Proteome of human naive T cells rested in culture for 24 hours (rows 1–257 of 5402)

Naive T cells were isolated from human peripheral blood and kept unstimulated in culture for 24 hours before whole-cell lysis. This is the untreated reference for drug experiments asking how quiescent T cells balance protein synthesis and degradation.

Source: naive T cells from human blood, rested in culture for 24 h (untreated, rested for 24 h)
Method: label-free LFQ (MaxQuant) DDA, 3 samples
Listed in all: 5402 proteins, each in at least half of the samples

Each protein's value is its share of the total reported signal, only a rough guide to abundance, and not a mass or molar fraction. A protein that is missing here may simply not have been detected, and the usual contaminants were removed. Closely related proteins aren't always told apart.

ACTG1 (Actin, cytoplasmic 2)  3.2%
MYH9 (Myosin-9)  1.7%
LCP1 (Plastin-2)  1.2%
H2AC18/H2AC20 (Histone H2A type 2-A)  1.2%
GAPDH (Glyceraldehyde-3-phosphate dehydrogenase)  1.1%
VIM (Vimentin)  1.1%
H2BC4 (Histone H2B type 1-C/E/F/G/I)  1%
H4C1 (Histone H4)  1%
H1-3 (Histone H1.3)  0.76%
CORO1A (Coronin-1A)  0.74%
ANXA6 (Annexin A6)  0.73%
PKM (Pyruvate kinase PKM)  0.71%
ENO1 (Alpha-enolase)  0.66%
PGK1 (Phosphoglycerate kinase 1)  0.65%
LDHB (L-lactate dehydrogenase B chain)  0.63%
PFN1 (Profilin-1)  0.61%
CFL1 (Cofilin-1)  0.6%
H3-3A/H3-5 (Histone H3.3)  0.6%
HNRNPA2B1 (Heterogeneous nuclear ribonucleoproteins A2/B1)  0.52%
MSN (Moesin)  0.52%
EEF1A1/EEF1A1P5 (Elongation factor 1-alpha 1)  0.5%
ARHGDIB (Rho GDP-dissociation inhibitor 2)  0.5%
CAP1 (Adenylyl cyclase-associated protein 1)  0.49%
PPIA (Peptidyl-prolyl cis-trans isomerase A)  0.47%
SPTAN1 (Spectrin alpha chain, non-erythrocytic 1)  0.47%
YWHAZ (14-3-3 protein zeta/delta)  0.47%
EEF2 (Elongation factor 2)  0.47%
ALDOA (Fructose-bisphosphate aldolase A)  0.47%
FLNA (Filamin-A)  0.46%
SAMHD1 (Deoxynucleoside triphosphate triphosphohydrolase SAMHD1)  0.43%
XRCC5 (X-ray repair cross-complementing protein 5)  0.42%
SPTBN1 (Spectrin beta chain, non-erythrocytic 1)  0.42%
LDHA (L-lactate dehydrogenase A chain)  0.42%
TPI1 (Triosephosphate isomerase)  0.4%
LMNB1 (Lamin-B1)  0.4%
HSPA8 (Heat shock cognate 71 kDa protein)  0.39%
HNRNPK (Heterogeneous nuclear ribonucleoprotein K)  0.39%
PLEC (Plectin)  0.39%
HSP90AB1 (Heat shock protein HSP 90-beta)  0.37%
TKT (Transketolase)  0.37%
ANXA1 (Annexin A1)  0.36%
HMGB1/HMGB1P1 (High mobility group protein B1)  0.35%
HNRNPU (Heterogeneous nuclear ribonucleoprotein U)  0.35%
ACTN1 (Alpha-actinin-1)  0.35%
TUBA1B (Tubulin alpha-1B chain)  0.32%
ATP5F1B (ATP synthase F(1) complex subunit beta, mitochondrial)  0.32%
ACTR3 (Actin-related protein 3)  0.32%
ATP5F1A (ATP synthase F(1) complex subunit alpha, mitochondrial)  0.31%
UBA1 (Ubiquitin-like modifier-activating enzyme 1)  0.3%
PRKDC (DNA-dependent protein kinase catalytic subunit)  0.29%
NCL (Nucleolin)  0.29%
HSPD1 (60 kDa heat shock protein, mitochondrial)  0.29%
HSP90AA1 (Heat shock protein HSP 90-alpha)  0.28%
XRCC6 (X-ray repair cross-complementing protein 6)  0.28%
MDH2 (Malate dehydrogenase, mitochondrial)  0.28%
TLN1 (Talin-1)  0.28%
TUBB4B (Tubulin beta-4B chain)  0.27%
TALDO1 (Transaldolase)  0.26%
WDR1 (WD repeat-containing protein 1)  0.26%
APOA2 (Apolipoprotein A-II)  0.25%, found in 2 of 3
DKFZp686J1372 (Epididymis luminal protein 189)  0.25%
PSME1 (Proteasome activator complex subunit 1)  0.24%
RAC2 (Ras-related C3 botulinum toxin substrate 2)  0.23%
PRDX2 (Peroxiredoxin-2)  0.23%
PTBP1 (Polypyrimidine tract-binding protein 1)  0.22%
TMSB4X (Thymosin beta-4)  0.22%
HNRNPM (Heterogeneous nuclear ribonucleoprotein M)  0.22%
HNRNPA1/HNRNPA1L2 (Heterogeneous nuclear ribonucleoprotein A1)  0.22%
YWHAB (14-3-3 protein beta/alpha)  0.21%
MYL6 (Myosin light chain 6)  0.21%
HNRNPA3 (Heterogeneous nuclear ribonucleoprotein A3)  0.21%
LMNB2 (Lamin-B2)  0.21%
NPM1 (Nucleophosmin)  0.21%
PEBP1 (Phosphatidylethanolamine-binding protein 1)  0.2%
DHX9 (ATP-dependent RNA helicase A)  0.2%
MACROH2A1 (Core histone macro-H2A.1)  0.2%
HNRNPC (Heterogeneous nuclear ribonucleoprotein C)  0.2%
VCP (Transitional endoplasmic reticulum ATPase)  0.2%
HNRNPL (Heterogeneous nuclear ribonucleoprotein L)  0.2%
HP1BP3 (Heterochromatin protein 1-binding protein 3)  0.2%
RPS27A (Ubiquitin-ribosomal protein eS31 fusion protein)  0.2%
ACTR2 (Actin-related protein 2)  0.19%
APOA4 (Apolipoprotein A-IV)  0.19%, found in 2 of 3
IQGAP1 (Ras GTPase-activating-like protein IQGAP1)  0.19%
HNRNPD (Heterogeneous nuclear ribonucleoprotein D0)  0.18%
PTPRC (Receptor-type tyrosine-protein phosphatase C)  0.18%
H2AZ1 (Histone H2A.Z)  0.18%
RPL4 (Large ribosomal subunit protein uL4)  0.18%
PRDX1 (Peroxiredoxin-1)  0.18%
AHNAK (Neuroblast differentiation-associated protein AHNAK)  0.18%
CSE1L (Exportin-2)  0.18%
MDH1 (Malate dehydrogenase, cytoplasmic)  0.18%
APEX1 (DNA repair nuclease/redox regulator APEX1)  0.17%
ARPC2 (Actin-related protein 2/3 complex subunit 2)  0.17%
SET/SETSIP (Protein SET)  0.17%
C4A (Complement C4-A)  0.17%
HNRNPH1 (Heterogeneous nuclear ribonucleoprotein H)  0.17%
PARK7 (Parkinson disease protein 7)  0.17%
A0A1W2PQ51  0.17%
RAN (GTP-binding nuclear protein Ran)  0.17%
GDI2 (Rab GDP dissociation inhibitor beta)  0.16%
CALM3/CALM2/CALM1 (Calmodulin-3)  0.16%
S100A6 (Protein S100-A6)  0.16%
CLTC (Clathrin heavy chain 1)  0.16%
DDX39B (Spliceosome RNA helicase DDX39B)  0.16%
PGAM1 (Phosphoglycerate mutase 1)  0.16%
MYL12A (Myosin regulatory light chain 12A)  0.16%
H1-5 (Histone H1.5)  0.16%
ILF3 (Interleukin enhancer-binding factor 3)  0.16%
SEPTIN9 (Septin-9)  0.16%
ACTC1/ACTA1 (Actin, alpha cardiac muscle 1)  0.16%
GPI (Glucose-6-phosphate isomerase)  0.15%
RPLP0 (Large ribosomal subunit protein uL10)  0.15%
RACK1 (Small ribosomal subunit protein RACK1)  0.15%
PARP1 (Poly [ADP-ribose] polymerase 1)  0.15%
LTA4H (Leukotriene A-4 hydrolase)  0.15%
A0A1W2PNV4 (Actin-related protein 2/3 complex subunit 1A)  0.15%
IL16 (Pro-interleukin-16)  0.15%
PRDX6 (Peroxiredoxin-6)  0.15%
RPL6 (Large ribosomal subunit protein eL6)  0.15%
PSME2 (Proteasome activator complex subunit 2)  0.15%
RPS4X (Small ribosomal subunit protein eS4, X isoform)  0.14%
APRT (Adenine phosphoribosyltransferase)  0.14%
TAGLN2 (Transgelin-2)  0.14%
HMGB2 (High mobility group protein B2)  0.14%
CAND1 (Cullin-associated NEDD8-dissociated protein 1)  0.14%
RPSA (Small ribosomal subunit protein uS2)  0.14%
RPS8 (Small ribosomal subunit protein eS8)  0.14%
PDIA3 (Protein disulfide-isomerase A3)  0.14%
CAPZB (F-actin-capping protein subunit beta)  0.14%
AKR1B1 (Aldo-keto reductase family 1 member B1)  0.14%
RPS3A (Small ribosomal subunit protein eS1)  0.14%
SFPQ (Splicing factor, proline- and glutamine-rich)  0.14%
H2BC21 (Histone H2B type 2-E)  0.13%
ABRACL (Costars family protein ABRACL)  0.13%
HNRNPR (Heterogeneous nuclear ribonucleoprotein R)  0.13%
MATR3 (Matrin-3)  0.13%
CCT8 (T-complex protein 1 subunit theta)  0.13%
NUMA1 (Nuclear mitotic apparatus protein 1)  0.13%
APOC3 (Apolipoprotein C-III)  0.13%
ARPC4 (Actin-related protein 2/3 complex subunit 4)  0.13%
ANP32A (Acidic leucine-rich nuclear phosphoprotein 32 family member A)  0.13%
DYNC1H1 (Cytoplasmic dynein 1 heavy chain 1)  0.13%
CCT2 (T-complex protein 1 subunit beta)  0.13%
COTL1 (Coactosin-like protein)  0.12%
PCBP1 (Poly(rC)-binding protein 1)  0.12%
RPS3 (Small ribosomal subunit protein uS3)  0.12%
HSPA5 (Endoplasmic reticulum chaperone BiP)  0.12%
RPL7A (Large ribosomal subunit protein eL8)  0.12%
DGKA (Diacylglycerol kinase alpha)  0.12%
TRIM28 (Transcription intermediary factor 1-beta)  0.12%
NONO (Non-POU domain-containing octamer-binding protein)  0.12%
HK1 (Hexokinase-1)  0.12%
RPL3 (Large ribosomal subunit protein uL3)  0.12%
KPNB1 (Importin subunit beta-1)  0.12%
NOP56 (Nucleolar protein 56)  0.12%
RPS12 (Small ribosomal subunit protein eS12)  0.12%
ATIC (Bifunctional purine biosynthesis protein ATIC)  0.12%
GLUD1/GLUD2 (Glutamate dehydrogenase 1, mitochondrial)  0.12%
RPL7 (Large ribosomal subunit protein uL30)  0.12%
SUB1 (Activated RNA polymerase II transcriptional coactivator p15)  0.12%
TCP1 (T-complex protein 1 subunit alpha)  0.12%
SERPINB9 (Serpin B9)  0.11%
ACO2 (Aconitate hydratase, mitochondrial)  0.11%
SEPTIN7 (Septin-7)  0.11%
TUFM (Elongation factor Tu, mitochondrial)  0.11%
SEPTIN6 (Septin-6)  0.11%
ARHGDIA (Rho GDP-dissociation inhibitor 1)  0.11%
EVL (Ena/VASP-like protein)  0.11%
H1-10 (Histone H1.10)  0.11%
PRPF8 (Pre-mRNA-processing-splicing factor 8)  0.11%
SERPINB1 (Leukocyte elastase inhibitor)  0.11%
RPS9 (Small ribosomal subunit protein uS4)  0.11%
PPP2R1A (Serine/threonine-protein phosphatase 2A 65 kDa regulatory subunit A alpha isoform)  0.11%
RPL5 (Large ribosomal subunit protein uL18)  0.11%
SNRNP200 (U5 small nuclear ribonucleoprotein 200 kDa helicase)  0.11%
CCT4 (T-complex protein 1 subunit delta)  0.1%
GANAB (Neutral alpha-glucosidase AB)  0.1%
HCLS1 (Hematopoietic lineage cell-specific protein)  0.1%
CAPZA1 (F-actin-capping protein subunit alpha-1)  0.1%
CCT3 (T-complex protein 1 subunit gamma)  0.1%
CCT5 (T-complex protein 1 subunit epsilon)  0.1%
PGM2 (Phosphopentomutase)  0.1%
RNH1 (Ribonuclease inhibitor)  0.1%
EIF5A/EIF5AL1/EIF5A2 (Eukaryotic translation initiation factor 5A-1)  0.1%
HNRNPUL2 (Heterogeneous nuclear ribonucleoprotein U-like protein 2)  0.1%
PNP (Purine nucleoside phosphorylase)  0.1%
PTPN6 (Tyrosine-protein phosphatase non-receptor type 6)  0.099%
MIF (Macrophage migration inhibitory factor)  0.099%
ANXA11 (Annexin A11)  0.098%
STIP1 (Stress-induced-phosphoprotein 1)  0.098%
TES (Testin)  0.098%
CCT6A (T-complex protein 1 subunit zeta)  0.097%
GIMAP4 (GTPase, IMAP family member 4)  0.096%
DDX1 (ATP-dependent RNA helicase DDX1)  0.096%
PHB1 (Prohibitin 1)  0.095%
EZR (Ezrin)  0.094%
PA2G4 (Proliferation-associated protein 2G4)  0.094%
LSP1 (Lymphocyte-specific protein 1)  0.094%
RPS2 (Small ribosomal subunit protein uS5)  0.094%
ARHGEF1 (Rho guanine nucleotide exchange factor 1)  0.093%
HSPA1B/HSPA1A (Heat shock 70 kDa protein 1B)  0.093%
MECP2 (Methyl-CpG-binding protein 2)  0.093%
RHOA (Transforming protein RhoA)  0.093%
H2AC11/H2AC14/H2AC12 (Histone H2A type 1)  0.093%
SLFN5 (Schlafen family member 5)  0.092%
IDH2 (Isocitrate dehydrogenase [NADP], mitochondrial)  0.092%
RPS5 (Small ribosomal subunit protein uS7)  0.092%
CCT7 (T-complex protein 1 subunit eta)  0.091%
RPS11 (Small ribosomal subunit protein uS17)  0.09%
HNRNPA0 (Heterogeneous nuclear ribonucleoprotein A0)  0.09%
HSPA9 (Stress-70 protein, mitochondrial)  0.089%
GNAI2 (Guanine nucleotide-binding protein G(i) subunit alpha-2)  0.089%
EIF4A1 (Eukaryotic initiation factor 4A-I)  0.089%
HSD17B10 (3-hydroxyacyl-CoA dehydrogenase type-2)  0.088%
RPL18 (Large ribosomal subunit protein eL18)  0.088%
HINT1 (Adenosine 5'-monophosphoramidase HINT1)  0.088%
CSTB (Cystatin-B)  0.088%
UBE2N (Ubiquitin-conjugating enzyme E2 N)  0.088%
CLU (Clusterin)  0.087%, found in 2 of 3
RPL10 (Large ribosomal subunit protein uL16)  0.087%
CALR (Calreticulin)  0.086%
RPL8 (Large ribosomal subunit protein uL2)  0.086%
SF3B3 (Splicing factor 3B subunit 3)  0.085%
RPS18 (Small ribosomal subunit protein uS13)  0.085%
SSB (Lupus La protein)  0.084%
FBL (rRNA 2'-O-methyltransferase fibrillarin)  0.084%
NOP58 (Nucleolar protein 58)  0.084%
PDCD6IP (Programmed cell death 6-interacting protein)  0.083%
ALDH9A1 (4-trimethylaminobutyraldehyde dehydrogenase)  0.083%
TUBB (Tubulin beta chain)  0.083%
ADH5 (Alcohol dehydrogenase class-3)  0.082%
RPLP2 (Large ribosomal subunit protein P2)  0.082%
HNRNPF (Heterogeneous nuclear ribonucleoprotein F)  0.081%
PPP1CA (Serine/threonine-protein phosphatase PP1-alpha catalytic subunit)  0.08%
ARHGAP45 (Rho GTPase-activating protein 45)  0.08%
TMPO (Lamina-associated polypeptide 2, isoform alpha)  0.08%
APOE (Apolipoprotein E)  0.08%
SEPTIN1 (Septin-1)  0.079%
RECQL (ATP-dependent DNA helicase Q1)  0.079%
GSTP1 (Glutathione S-transferase P)  0.078%
RPS16 (Small ribosomal subunit protein uS9)  0.078%
DIAPH1 (Protein diaphanous homolog 1)  0.078%
RPS7 (Small ribosomal subunit protein eS7)  0.078%
PRDX5 (Peroxiredoxin-5, mitochondrial)  0.077%
EEF1G (Elongation factor 1-gamma)  0.077%
SDHA (Succinate dehydrogenase [ubiquinone] flavoprotein subunit, mitochondrial)  0.077%
SRSF3 (Serine/arginine-rich splicing factor 3)  0.076%
RPL13 (Large ribosomal subunit protein eL13)  0.076%
TWF2 (Twinfilin-2)  0.076%
SF3B1 (Splicing factor 3B subunit 1)  0.075%
RPS13 (Small ribosomal subunit protein uS15)  0.075%
FUBP1 (Far upstream element-binding protein 1)  0.074%
CLIC1 (Chloride intracellular channel protein 1)  0.074%
SOD1 (Superoxide dismutase [Cu-Zn])  0.074%
FERMT3 (Fermitin family homolog 3)  0.073%
DHX15 (ATP-dependent RNA helicase DHX15)  0.073%

The cytoskeleton dominates the most abundant proteins, including the leukocyte-specific actin regulators plastin-2 and coronin-1A, along with histones and many glycolytic enzymes (GAPDH, PKM, ENO1, PGK1, ALDOA, TPI1, LDHA, LDHB). High glycolytic enzyme levels in quiescent cells fit the idea that resting T cells hold a reservoir ready for the metabolic switch on activation. The dNTP hydrolase SAMHD1, which restricts nucleotide pools in non-dividing lymphocytes, also ranks high.